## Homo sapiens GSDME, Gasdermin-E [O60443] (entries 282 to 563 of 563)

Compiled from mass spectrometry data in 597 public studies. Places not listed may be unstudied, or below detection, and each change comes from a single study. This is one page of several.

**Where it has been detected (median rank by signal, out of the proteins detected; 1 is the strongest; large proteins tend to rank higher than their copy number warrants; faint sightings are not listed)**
* femoral artery [#2400 of 3600 (1 study)]
* substantia nigra [#2800 of 5000 (2 studies, 2600 to 3100)]
* iPSC-derived cardiomyocytes [#3200 of 6200 (3 studies, 2000 to 3500)]
* urothelial tumoroids [#2500 of 3800 (1 study)]
* 3D bone model [#2300 of 3300 (1 study)]
* perirhinal cortex [#2800 of 4900 (1 study)]
* cerebral organoids [#3400 of 7200 (4 studies, 3000 to 4200)]
* dermal microvascular endothelial cells [#3300 of 6700 (2 studies, 2300 to 4300)]
* A431/CCKBR cells [#2400 of 3500 (1 study)]
* diffuse intrinsic pontine glioma cells [#2500 of 3800 (1 study)]
* osteosarcoma cells [#3400 of 7100 (1 study)]
* DKFZ-BT40 cells [#3100 of 5600 (1 study)]
* granulosa cells [#3100 of 5700 (1 study)]
* telencephalic organoids [#3200 of 5900 (1 study)]
* SW1990 cells [#3400 of 7000 (1 study)]
* umbilical vein endothelial cells [#3100 of 5500 (4 studies, 1800 to 3300)]
* valve interstitial cells [#3600 of 7600 (1 study)]
* liver sinusoidal endothelial cells [#3500 of 6800 (1 study)]
* PNT1A cells [#3100 of 5300 (1 study)]
* temporal lobe [#2600 of 3800 (1 study)]
* lung adenocarcinoma cells [#3600 of 7100 (2 studies, 3500 to 3700)]
* endometrium [#2700 of 4000 (1 study)]
* BT-549 cells [#3500 of 7000 (3 studies, 2000 to 4600)]
* CHME3 cells [#2600 of 3800 (1 study)]
* RC-K8 cells [#3800 of 7800 (1 study)]
* HCCLM3 cells [#3300 of 5800 (1 study)]
* cerebral cortex [#3200 of 5600 (3 studies, 2600 to 3800)]
* kidney [#3400 of 6400 (1 study)]
* CA1 region of hippocampus [#3200 of 5300 (1 study)]
* N/TERT-1 keratinocytes [#3600 of 6900 (1 study)]
* hippocampus [#3200 of 5300 (1 study)]
* VL-17A cells [#3400 of 6100 (1 study)]
* 1321N1 cells [#4600 of 11000 (1 study)]
* kidney tubulointerstitium [#3600 of 6800 (1 study)]
* differentiated neural progenitor cells [#3400 of 5900 (1 study)]
* NCI-H660 cells [#4300 of 9500 (1 study)]
* BT40 cells [#3000 of 4600 (1 study)]
* TIG-3 cells [#3600 of 6700 (1 study)]
* ERα-CALUX cells [#3100 of 4700 (1 study)]
* U251 cells [#3300 of 5400 (1 study)]
* liver [#3500 of 6000 (3 studies, 3200 to 3900)]
* PANC-1 cells [#3800 of 7100 (2 studies, 3600 to 4000)]
* T47D cells [#3500 of 5800 (2 studies, 2400 to 4500)]
* embryonic stem cells [#4100 of 8100 (2 studies, 3600 to 4700)]
* MIA PaCa-2 cells [#3800 of 6800 (3 studies, 3200 to 4000)]
* entorhinal cortex [#3200 of 4800 (1 study)]
* THP-1 macrophages [#3400 of 5500 (4 studies, 2000 to 3800)]
* exocrine pancreas parenchyma [#3500 of 5900 (1 study)]
* iPSC-derived cardioids [#3100 of 4600 (1 study)]
* SKOV3-IP1 cells [#3700 of 6300 (1 study)]
* neural stem cells [#4300 of 8400 (2 studies, 3800 to 4700)]
* proximal tubular epithelial cells [#3700 of 6400 (1 study)]
* pleura [#3500 of 5500 (1 study)]
* THP-1 macrophages (Homo sapiens with Vaccinia virus) [#4000 of 7200 (1 study)]
* breast [#3600 of 5900 (1 study)]
* A375 cells [#3700 of 6200 (7 studies, 2900 to 4700)]
* DU145 cells [#3700 of 6200 (2 studies, 3400 to 4000)]
* A549-ACE2 cells (Homo sapiens with Severe acute respiratory syndrome-related coronavirus) [#3600 of 5700 (1 study)]
* cervical squamous cell carcinoma cells [#3800 of 6300 (1 study)]
* SK-MEL-28 cells [#5000 of 11000 (1 study)]
* testis [#3600 of 5700 (1 study)]
* neural progenitor cells [#3900 of 6500 (4 studies, 700 to 4000)]
* BLM cells [#4200 of 7700 (1 study)]
* kidney tubules [#3400 of 5000 (1 study)]
* neurons [#3700 of 5800 (1 study)]
* double-positive cells [#3700 of 5800 (1 study)]
* aortic smooth muscle cells [#3500 of 5300 (1 study)]
* Huh7 cells [#4400 of 8200 (5 studies, 1500 to 4800)]
* HEK293T cells [#4400 of 8300 (6 studies, 1600 to 5900)]
* 22Rv1 cells [#3500 of 5100 (1 study)]
* hippocampal graft (Homo sapiens with Mus musculus) [#4300 of 7600 (1 study)]
* choroid plexus organoids [#4000 of 6300 (1 study)]
* liver spheroids [#3900 of 5900 (1 study)]
* HAP1 cells [#4900 of 9000 (2 studies, 4400 to 5400)]
* tumor pericytes [#3900 of 5600 (1 study)]
* Jurkat cells [#4500 of 7500 (4 studies, 3400 to 5800)]
* left ventricle [#4300 of 6700 (2 studies, 4000 to 4600)]
* PSN1 cells [#5000 of 8900 (1 study)]
* MEG-01 cells [#4600 of 7400 (1 study)]
* SEM cells [#4800 of 8100 (1 study)]
* cancer cell lines [#4500 of 6900 (2 studies)]
* HCT116 cells [#5100 of 8700 (5 studies, 2100 to 6300)]
* HT-29 cells [#4700 of 7500 (1 study)]
* thoracic aorta [#4500 of 6800 (1 study)]
* ovarian tumor [#4800 of 7700 (2 studies, 4100 to 5600)]
* Huh7 cells (Homo sapiens with MERS coronavirus) [#4600 of 6900 (1 study)]
* HEK293 cells [#5300 of 9000 (5 studies, 800 to 6800)]
* WM239A cells [#4700 of 7200 (1 study)]
* H1299 cells [#4900 of 7500 (2 studies, 4800 to 4900)]
* QBI-293 cells [#4700 of 7000 (1 study)]
* SK-N-BE(2) cells [#5000 of 7600 (1 study)]
* embryoid bodies [#5100 of 7200 (1 study)]
* induced pluripotent stem cells [#6100 of 9600 (1 study)]
* KCNR cells [#6000 of 8700 (1 study)]
* MAST109 cells [#6100 of 8700 (1 study)]

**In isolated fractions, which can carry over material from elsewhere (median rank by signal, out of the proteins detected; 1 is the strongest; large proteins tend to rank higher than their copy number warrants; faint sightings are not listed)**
* MDA-MB-231 cells, nucleus [#730 of 4600 (1 study)]
* SH-SY5Y cells, extracellular neuromelanin-like granules [#530 of 1900 (1 study)]
* IMR-90 cells, insoluble fraction [#1000 of 7300 (1 study)]
* fibroblasts, cytosol (Homo sapiens with Murine respirovirus) [#1100 of 5900 (1 study)]
* fibroblasts, cytosol [#1200 of 6100 (1 study)]
* white matter, extracellular vesicles [#970 of 3500 (1 study)]
* engineered vascular tissue, soluble extract [#1600 of 8100 (1 study)]
* vascular smooth muscle cells, extracellular vesicles [#1100 of 3900 (1 study)]
* engineered vascular tissue, ECM-enriched extract (guanidine) [#1700 of 7800 (1 study)]
* spinal cord, synaptoneurosomes [#1600 of 5500 (1 study)]
* foreskin fibroblasts, cytoplasm [#1700 of 5900 (1 study)]
* IMR-90 cells, soluble fraction [#1900 of 7100 (1 study)]

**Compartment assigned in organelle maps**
* cytosol [U2OS cells, NCI-H727 cells, HEK293 cells, SGBS adipocytes, SGBS preadipocytes, iNeurons, CFBE41o- cells, A549 cells]

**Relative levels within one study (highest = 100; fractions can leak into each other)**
* pleura cancer cell lines 100, kidney cancer cell lines 89, thyroid cancer cells 73, urinary tract cancer cells 42, down to large intestine cancer cell lines 9
* BT-549 cells 100, HCC1187 cells 38, HCC1569 cells 36, HCC1937 cells 35, down to LCC2 cells 13
* MDA-MB-157 cells 100, SUM149PT cells 80, BT-20 cells 36, T47D cells 34, down to MCF7 cells 18
* MDA-MB-231 cells 100, BT-549 cells 31, HCC1599 cells 26, SUM185PE cells 19, down to HCC2157 cells 14
* hepatic stellate cells 100, liver sinusoidal endothelial cells 20
* foreskin fibroblasts 100, embryoid bodies 26, induced pluripotent stem cells 23
* foreskin fibroblasts 100, embryoid bodies 75, embryonic stem cells 54
* embryoid bodies 100, foreskin fibroblasts 94, embryonic stem cells 49
* ACHN cells 100, Caki-1 cells 20, A-498 cells 14, Caki-2 cells 9
* SD-1 cells 100, UT-7 cells 15, SKM-1 cells 9, SET-2 cells 7, down to OCI-AML2 cells 3
* SK-MEL-3 cells 100, G-361 cells 96, SK-MEL-1 cells 40, RPMI-7951 cells 36, down to A375 cells 19
* COG-LL-402h cells 100, CCRF-SB cells 86, KOPN-8 cells 81, COG-LL-356h cells 73, down to Kasumi-9 cells 5
* COR-L24 cells 100, KYSE-270 cells 21, SU.86.86 cells 17
* foreskin fibroblasts 100, 2102Ep cells 21
* HUVEC 100, iPSC-derived endothelial cells 93, induced pluripotent stem cells 15
* CAL-33 cells 100, SK-N-AS cells 44, HEK293T cells 6, Jurkat cells 4
* RPE1 cells 100, U2OS cells 86, HCT116 cells 13, HEK293T cells 10
* SNU-182 cells 100, HepG2 cells 94, HLF cells 83, HLE cells 82, down to Huh7 cells 24
* SK-MEL-147 cells 100, A431 cells 82, SK-MEL-2 cells 56, LPS141 cells 48, down to Jurkat cells 18
* GAMG cells 100, U2OS cells 59, A549 cells 37, HepG2 cells 24, down to MCF7 cells 1
* JHOC-5 cells 100, ES-2 cells 45, A2780 cells 22, SK-OV-3 cells 18, down to OVSAHO cells 8
* fractions of neural stem cells: cytosol 100, whole 78, nucleus 36
* fractions of MDA-MB-231 cells: large extracellular vesicles 100, motile vesicles 38, blebbisomes 31, small extracellular vesicles 21

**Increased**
* dexamethasone (1 µM, 48 h) vs untreated [human A549 lung adenocarcinoma cells]: 1.8× (n=4)
* EBV infection (2 days) vs uninfected [primary B cells isolated from human peripheral blood and cultured]: 3.4× (n=3)
* EBV infection (4 days) vs uninfected [primary B cells isolated from human peripheral blood and cultured]: 4.8× (n=3)
* EBV infection (7 days) vs uninfected [primary B cells isolated from human peripheral blood and cultured]: 7.7× (n=3)
* EBV infection (14 days) vs uninfected [primary B cells isolated from human peripheral blood and cultured]: 12× (n=3)
* EBV infection (28 days) vs uninfected [primary B cells isolated from human peripheral blood and cultured]: 14× (n=3)
* SARS-CoV-2 infection (24 h) vs mock [human Calu-3 cells]: 1.4× (n=3)
* day 43 vs day 0 of differentiation [human cerebral organoids derived from stem cells]: 1.5× (n=4)
* day 70 vs day 0 of differentiation [human cerebral organoids derived from stem cells]: 2.2× (n=4)
* day 120 vs day 0 of differentiation [human cerebral organoids derived from stem cells]: 2.3× (n=4)
* cortical organoids (IDMA medium) vs undifferentiated iPSCs [10-week cortical organoids differentiated from human induced pluripotent stem cells vs human induced pluripotent stem cells (UCLiOO017-A-1 line)]: quantified only in IDMA organoid (n=3)
* cortical organoids (BrainPhys medium) vs undifferentiated iPSCs [10-week cortical organoids differentiated from human induced pluripotent stem cells vs human induced pluripotent stem cells (UCLiOO017-A-1 line)]: quantified only in BrainPhys organoid (n=3)
* Torin vs DMSO [cultured human cells (FamC set)]: 1.3× (n=4)
* conversion into adipocyte-like cells vs non-converted fibroblasts [normal human dermal fibroblasts cultured in vitro]: 2.9× (n=6)
* 30 days of differentiation vs undifferentiated stem cells [human neocortex-derived neuroepithelial stem cell cultures]: 1.5× (n=3)
* 90 days of differentiation vs undifferentiated stem cells [human neocortex-derived neuroepithelial stem cell cultures]: 2× (n=3)
* embryoid body differentiation vs undifferentiated stem cells [embryoid bodies differentiated from human H9 embryonic stem cells vs human H9 embryonic stem cells]: 1.3× (n=3)
* embryoid body differentiation vs undifferentiated stem cells [embryoid bodies differentiated from human HS980 embryonic stem cells vs human HS980 embryonic stem cells]: 2× (n=3)
* doxycycline-induced EWSR1-ERG knockdown vs untreated [human EW-3 Ewing sarcoma cells with doxycycline-inducible EWSR1-ERG shRNA]: 2.4× (n=3)
* YRDC knockdown vs control knockdown, both in high threonine medium [human GSC456 glioblastoma stem cells]: 1.4× (n=4)
* gefitinib-resistant HCC827/GR vs parental HCC827 [human HCC827 lung adenocarcinoma cells]: 3.7× (n=3)
* TGFB1 (10 ng/mL, 48 h) vs untreated [human HCCLM3 hepatocellular carcinoma cells]: 2.3× (n=3)
* ATP5F1B knockout vs wild type [human HEK293 cells]: quantified only in ATP5F1B KO (n=3)
* chronic heat stress 39 °C for 4 days vs 37 °C, wild type [human HEK293T cells]: 1.6× (n=3)
* chronic heat stress 39 °C for 4 days vs 37 °C, Hsp90α knockout [human HEK293T cells]: 2.4× (n=3)
* chronic heat stress 39 °C for 4 days vs 37 °C, Hsp90β knockout [human HEK293T cells]: 2.4× (n=3)
* NDUFAF1 knockout vs wild type [human HEK293T cells]: 1.9× (n=3)
* NDUFAF4 knockout vs wild type [human HEK293T cells]: 1.6× (n=3)
* NDUFB10 knockout vs wild type [human HEK293T cells]: 1.6× (n=3)
* miR-940 overexpression vs control pre-miR transfection [human HT-1080 fibrosarcoma cells]: 2.3× (n=4)
* MERS-CoV infection (24 h) vs mock [human Huh7 hepatoma cells]: 1.5× (n=3)
* serum starvation (0.01% FBS, 1 day) vs complete medium [proliferative early-passage human IMR90 lung fibroblasts]: 1.6× (n=3)
* induced hepatocytes vs iPSCs, both control [induced hepatocytes differentiated from human iPSCs in culture vs human induced pluripotent stem cells]: 1.9× (n=5)
* Ngn2-induced neurons (18 days) vs hiPSCs [human hiPSC-derived Ngn2-induced neurons vs human hiPSCs]: 30× (n=2)
* day 1 vs day 0 of neuronal differentiation [H9 human embryonic stem cells differentiating into induced neurons by NGN2 induction]: 1.4× (n=2)
* day 2 vs day 0 of neuronal differentiation [H9 human embryonic stem cells differentiating into induced neurons by NGN2 induction]: 1.8× (n=2)
* day 4 vs day 0 of neuronal differentiation [H9 human embryonic stem cells differentiating into induced neurons by NGN2 induction]: 2.5× (n=2)
* day 6 vs day 0 of neuronal differentiation [H9 human embryonic stem cells differentiating into induced neurons by NGN2 induction]: 3.1× (n=2); this study has 3 more such comparisons
* 9 days of differentiation vs undifferentiated iPSCs [human iPSC-derived NGN2-induced glial-free excitatory neurons (igNeurons) differentiated from iPSCs]: 5.6× (n=3)
* day 15 vs day 9 of differentiation [human iPSC-derived NGN2-induced glial-free excitatory neurons (igNeurons) differentiated from iPSCs]: 1.5× (n=3)
* day 40 neurons vs undifferentiated iPSCs [human iPSC-derived NGN2-induced glial-free excitatory neurons (igNeurons) differentiated from iPSCs]: 12× (n=3)
* day 7 of neuronal induction vs undifferentiated iPSCs [human iPSC-derived cells carrying doxycycline-inducible NGN2, cultured feeder-free]: 4.5× (n=3)
* day 14 of neuronal induction vs undifferentiated iPSCs [human iPSC-derived cells carrying doxycycline-inducible NGN2, cultured feeder-free]: 12× (n=3)
* day 60 vs day 5 of maturation, cTnC D65A mutant [human iPSC-derived cardiomyocytes]: 8.6× (n=3)
* iPSC-derived endothelial cells (day 21) vs undifferentiated iPSCs [human iPSC-derived endothelial cells vs human induced pluripotent stem cells]: 6.5× (n=3)
* day 17 of differentiation vs day 0 [human induced pluripotent stem cells differentiated into keratinocytes in culture]: 7× (n=5)
* passage 0 vs day 17 of differentiation [human induced pluripotent stem cells differentiated into keratinocytes in culture]: 3.7× (n=5)
* day 3 of neuronal differentiation vs undifferentiated iPSCs [human KOLF2.1J iPSCs differentiated into neurons in culture]: 2.2× (n=5)
* day 7 of neuronal differentiation vs undifferentiated iPSCs [human KOLF2.1J iPSCs differentiated into neurons in culture]: 3.2× (n=5)
* day 10 of neuronal differentiation vs undifferentiated iPSCs [human KOLF2.1J iPSCs differentiated into neurons in culture]: 6.9× (n=5)
* day 14 of neuronal differentiation vs undifferentiated iPSCs [human KOLF2.1J iPSCs differentiated into neurons in culture]: 14× (n=5); this study has 2 more such comparisons
* day 11 of differentiation vs day 0 iPSCs [human Ff-I01 iPSCs differentiated into hepatocyte-like cells in 2D culture]: 1.9× (n=3)
* day 13 of differentiation vs day 0 iPSCs [human Ff-I01 iPSCs differentiated into hepatocyte-like cells in 2D culture]: 1.7× (n=3)
* apical-out suspension culture vs Matrigel culture, both in differentiation medium for 6 days [human jejunal enteroids derived from adult stem cells]: 63× (n=4)
* PMA vs untreated, in SNORD98-inactivated cells [human K562 cells with SNORD98 gene inactivated]: quantified only in SNORD98 KO PMA (n=4)
* differentiation day 3 (72 h) vs proliferating myoblasts (day -1) [immortalized human KM155C25 skeletal muscle satellite cells]: 1.4× (n=3)
* differentiation day 4 (96 h) vs proliferating myoblasts (day -1) [immortalized human KM155C25 skeletal muscle satellite cells]: 1.6× (n=3)
* hepatocellular carcinoma tumor vs adjacent non-tumor tissue [liver tissue from patients with hepatocellular carcinoma]: 3.2× (n=124)
* TGF-β1 (10 days) vs untreated [human MCF10A cells]: 1.8× (n=2)
* MDA-MB-231 triple-negative breast cancer cells vs non-tumorigenic MCF-10A cells [human MDA-MB-231 breast cancer cells vs human MCF-10A breast epithelial cells]: 2.7× (n=9)
* radioresistant vs parental (radiosensitive) [human MDA-MB-231 triple-negative breast cancer cells]: 1.8× (n=3)
* PMA (96 h) vs untreated [human MO3.13 oligodendroglial cell line]: 1.8× (n=3)
* PMA vs untreated [human MO3.13 oligodendroglial cell line]: 1.5× (n=3)
* 100 nM crenolanib vs DMSO control [extracellular vesicles secreted by human MOLM-14 acute myeloid leukemia cells]: 1.9× (n=3)
* 10 nM crenolanib plus 50 nM HPI-1 vs DMSO control [extracellular vesicles secreted by human MOLM-14 acute myeloid leukemia cells]: 1.7× (n=3)
* CAF-induced MDSC vs immature dendritic cells [monocyte-derived myeloid cells from healthy human blood donors]: 6.1× (n=3)
* EZH2 inhibitor vs DMSO [human OCI-Ly18 diffuse large B cell lymphoma cells]: 1.8× (n=4)
* DOT1L inhibitor plus EZH2 inhibitor vs DMSO [human OCI-Ly18 diffuse large B cell lymphoma cells]: 1.9× (n=4)
* triciribine (24 h) vs DMSO (24 h) [human P12-ICHIKAWA T-cell acute lymphoblastic leukemia cells]: 1.3× (n=4)
* RMC-7977 (168 h) vs DMSO [human PANC-1 pancreatic cancer cells]: 1.9× (n=3)
* pancreatoblastoma vs acinar cell carcinoma [formalin-fixed paraffin-embedded pancreas tissue from people]: 1.9× (n=10)
* compound T (48 h) vs DMSO [human PC3 cells]: 1.5× (n=3)
* day 8 vs day 0 of neuronal induction, 2D culture [human ReNcell neural stem cells differentiated into neurons]: 2.4× (n=2)
* day 18 vs day 0 of neuronal induction, 2D culture [human ReNcell neural stem cells differentiated into neurons]: 2.8× (n=2)
* day 8 vs day 0 of neuronal induction, 3D culture [human ReNcell neural stem cells differentiated into neurons]: 1.6× (n=2)
* day 18 vs day 0 of neuronal induction, 3D culture [human ReNcell neural stem cells differentiated into neurons]: 1.8× (n=2)
* palbociclib 6 days vs 2 days [human RPE1 cells arrested in G1 with palbociclib]: 1.3× (n=3)
* enlarged cells vs contact-inhibited cells, both in palbociclib for 6 days [human RPE1 cells arrested in G1 with palbociclib]: 1.4× (n=3)
* CTCF degradation by IAA (48 h) vs untreated [human SEM B-cell acute lymphoblastic leukemia cells carrying an auxin-inducible degron on CTCF]: 1.5× (n=3)
* 10 µM TBBPA vs DMSO (8 days) [in vitro differentiated human SGBS adipocytes]: 1.6× (n=4)
* SW620 vs SW480 cells [human SW620 colorectal adenocarcinoma cells vs human SW480 colorectal adenocarcinoma cells]: 1.3× (n=3)
* chronic vs acute stimulation at day 6 [in vitro stimulated primary human T cells]: 2.4× (n=3)
* chronic vs acute stimulation at day 8 [in vitro stimulated primary human T cells]: 3.6× (n=3)
* PMA-differentiated M0 macrophages vs undifferentiated THP-1 monocytes [PMA-differentiated human THP-1 macrophages vs human THP-1 cells]: quantified only in M0 (n=3)
* Nutlin-3a (24 h) vs DMSO, in parental cells [human U2OS osteosarcoma cells]: 1.7× (n=10)
* TBXT-inhibiting DARPin D4 vs control DARPin E3_5, both with non-targeting sgRNA [human UM-Chor1 chordoma cells expressing Cas9]: 3.6× (n=3)
* TBXT-inhibiting DARPin D4 vs control DARPin E3_5, both with IGFBP3 knockout [human UM-Chor1 chordoma cells expressing Cas9]: 3× (n=3)

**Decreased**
* 22Rv1 prostate cancer cells vs benign RWPE-1 cells, both in MEM [human 22Rv1 prostate cancer cells vs human RWPE-1 benign prostate epithelial cells]: 5.7× (n=3)
* thalidomide-degrader-resistant vs parental [human A1847 ovarian cancer cells]: 1.6× (n=4)
* CR-1-31-B (10 nM, 36 h) vs DMSO [human A375 melanoma cells]: 1.8× (n=4)
* CR-1-31-B (10 nM, 36 h) vs DMSO [BRAF-inhibitor-resistant human A375R melanoma cells selected with PLX4032]: 1.5× (n=4)
* MDM2 knockout vs non-targeting control, both infected with SARS-CoV-2 [human A549 lung adenocarcinoma cells expressing ACE2 and H2B-mRFP, infected with SARS-CoV-2]: 1.6× (n=4)
* HIV-1 and SARS-CoV-2 co-infection vs mock [primary human brain astrocytes cultured from healthy cortical tissue]: 1.4× (n=3)
* adipogenic differentiation (14 days) vs undifferentiated [human bone marrow-derived mesenchymal stromal cells expanded in culture]: 2.9× (n=5)
* ancestral SARS-CoV-2 (7 days) vs UV-inactivated ancestral virus [human Calu-3 lung adenocarcinoma cells]: 1.3× (n=3)
* alpha variant SARS-CoV-2 (7 days) vs not infected [human Calu-3 lung adenocarcinoma cells]: 1.3× (n=3)
* FBL knockdown vs scrambled control, 48 h [cultured human cells]: 1.4× (n=3)
* FBL knockdown vs scrambled control, 96 h [cultured human cells]: 1.5× (n=3)
* rosiglitazone vs solvent control [adipocytes differentiated in culture from stromal vascular fraction cells of human subcutaneous adipose tissue]: 3.4× (n=7)
* neoplastic parenchyma vs histologically healthy acinar parenchyma [microdissected parenchymal regions of pancreas from pancreatic ductal adenocarcinoma patients]: 2.6× (n=9)
* BRG1 knockout after 8 months vs early time point [human HCT116 colorectal cancer cells]: 1.9× (n=2)
* HCMV infection (48 h) vs mock, in wild-type cells [human HFF-1 foreskin fibroblasts]: 1.6× (n=4)
* HCMV infection (72 h) vs mock, in wild-type cells [human HFF-1 foreskin fibroblasts]: 1.7× (n=4)
* HCMV infection (72 h) vs mock, in ZAP knockout cells [human HFF-1 foreskin fibroblasts]: 1.9× (n=4)
* MG132 (from 2 h after infection) vs no MG132, in vaccinia virus infection at 12 h [human HFFF-TERT fibroblasts]: 1.3× (n=3)
* iPSC 201B7 vs parental dermal fibroblasts [human induced pluripotent stem cells 201B7 vs human dermal fibroblasts HDF1388 in culture]: 8.4× (n=3)
* chronic BRAF-inhibitor resistant vs parental, both DMSO-treated [human K029A melanoma cells]: 1.9× (n=3)
* imatinib-resistant ImR vs parental K562, both drug-free [human K562 chronic myeloid leukemia cells and their imatinib-resistant derivative ImR]: 1.5× (n=4)
* LNCaP prostate cancer cells vs benign RWPE-1 cells, both in MEM [human LNCaP prostate cancer cells vs human RWPE-1 benign prostate epithelial cells]: quantified only in RWPE-1 MEM (n=3)
* wild-type CXCR4 overexpression vs control [human MDA-MB-231 breast cancer cells]: 2.6× (n=3)
* M1 polarization (LPS + IFN-gamma) vs M2 polarization (IL-4 + IL-13) [in vitro polarized macrophages derived from blood monocytes of healthy donors]: 2.2× (n=3)
* day 10 vs day 1 of differentiation, without IGF1 [primary human myotubes differentiated in culture from skeletal muscle myoblasts in serum-free medium]: 1.6× (n=4)
* day 10 vs day 1 of differentiation, with IGF1 [primary human myotubes differentiated in culture from skeletal muscle myoblasts in serum-free medium]: 1.6× (n=4)
* JNJ-64619178 plus indisulam (96 h) vs DMSO [human PSN1 pancreatic cancer cells]: 1.7× (n=8)
* 48 h after enzymatic dissociation vs undissociated monolayer [human induced pluripotent stem cell-derived retinal pigment epithelium monolayers]: 1.4× (n=3)
* rosiglitazone vs DMSO (8 days) [in vitro differentiated human SGBS adipocytes]: 1.5× (n=3)
* 500 nM decitabine vs untreated [human SKOV3-IP1 ovarian cancer cells]: 2.2× (n=3)
* periprosthetic joint infection vs non-infectious arthroplasty failure [sonicate fluid from arthroplasty components removed at revision surgery from people]: 2.1× (n=24)
* MZ1-resistant vs parental [human SUM159 breast cancer cells]: 1.6× (n=4)
* temozolomide for 21 days vs untreated [human U251 glioblastoma cells under continuous temozolomide treatment]: 1.5× (n=5)
* CPSF6 knockdown vs non-silencing control, both at 37 °C [human U-2 OS osteosarcoma cells]: 1.6× (n=4)
* CPSF6 knockdown vs non-silencing control, both at 32 °C [human U-2 OS osteosarcoma cells]: 1.7× (n=4)
* CPSF6 knockdown vs non-silencing control, both at 39 °C [human U-2 OS osteosarcoma cells]: 1.7× (n=4)

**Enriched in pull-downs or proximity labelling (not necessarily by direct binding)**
* PSMC2-BirA* pull-down vs BirA* alone [streptavidin pull-downs from human HEK293T (Flp-In T-REx 293) cells with tetracycline-induced expression of the biotin ligase BirA*, grown with biotin]: 4.4× (n=4)
* BirA-TAZ pull-down vs BirA empty [streptavidin BioID pull-downs from human LX-2 hepatic stellate cells]: 3.3× (n=3)
* Flag-UBL3 pull-down vs Flag empty vector [anti-FLAG pull-downs from human MDA-MB-231 cells]: quantified only in Flag-UBL3 (n=3)
* Flag-UBL3 pull-down vs Flag-UBL3 C113/114A mutant pull-down [anti-FLAG pull-downs from human MDA-MB-231 cells]: quantified only in Flag-UBL3 (n=3)
* LAMTOR1-GFP pull-down vs GFP alone, in USP32 wild-type cells [GFP-Trap pull-downs from transfected human RPE-1 cells]: quantified only in USP32 WT (n=3)
* GFP-VPS4a pull-down vs GFP control pull-down [anti-GFP pull-downs from human U2OS cells]: quantified only in VPS4a bait (n=3)

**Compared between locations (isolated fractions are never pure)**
* embryonal carcinoma cells vs foreskin fibroblasts [Homo sapiens]: 4.6× lower (n=3)
* isolated cerebral vessels vs bulk cortical tissue [cortical brain tissue of healthy adult humans]: 2.3× lower (n=4)
* embryonic stem cells vs foreskin fibroblasts [Homo sapiens]: quantified only in Fibroblasts (n=3)
* fibroblasts vs iPSCs [Homo sapiens]: 4.3× higher (n=3)
* foreskin fibroblasts vs H9 embryonic stem cells [Homo sapiens]: 1.8× higher (n=3)
* foreskin fibroblasts vs HS980 embryonic stem cells [Homo sapiens]: 1.9× higher (n=3)
* nuclear vs cytoplasmic fraction, mock-infected [Homo sapiens foreskin fibroblasts]: 22× lower (n=3)
* immortalized HCMEC/D3 cells vs primary HBMVEC [Homo sapiens]: 1.7× lower (n=3)
* HCT116 vs HCT15 cells, both with BSA vehicle [Homo sapiens]: quantified only in HCT116 BSA (n=6)
* hepatic stellate cells vs hepatocytes [Homo sapiens]: quantified only in Stellate cells (n=3)
* HepG2 cells vs PH5CH hepatocytes [Homo sapiens]: 2.2× higher (n=3)
* HLE cells vs PH5CH hepatocytes [Homo sapiens]: 2× higher (n=3)
* HUVECs vs iPSCs [Homo sapiens]: 6.8× higher (n=3)
* MoVes vs small EVs [extracellular vesicles from human MDA-MB-231 breast cancer cells]: 1.9× higher (n=3)
* nucleus vs whole cell input [human neural stem cells]: 2.2× lower (n=4)
* nucleus vs cytosol [human neural stem cells]: 2.8× lower (n=4)
* hSYN1::dTomato+ neurons vs SOX2::EGFP+ progenitors at day 120 [Homo sapiens]: 1.4× higher (n=3)
* stroma vs tumor epithelium [Homo sapiens]: 2.6× higher (n=15)
* extruded nanovesicles vs whole cell lysate [Homo sapiens trophectoderm stem cells]: 2.3× lower (n=5)
* whole adipose tissue vs stromal vascular fraction [Homo sapiens]: 1.8× higher (n=7)

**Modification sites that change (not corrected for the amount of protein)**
* S252 phosphorylation (O60443): 10% serum (10 min) vs untreated [human cardiac myocytes (HCM) in culture]: 7.4× higher (n=4)